LOC100808499 (HP domain-containing protein) in Glycine max

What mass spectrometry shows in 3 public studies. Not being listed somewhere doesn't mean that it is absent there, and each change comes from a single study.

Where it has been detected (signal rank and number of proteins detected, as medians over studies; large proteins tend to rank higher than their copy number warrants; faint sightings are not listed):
root: rank 760 of 5500 (1 study)
leaf: rank 880 of 7200 (1 study)
alternative protein food: rank 1500 of 4300 (1 study)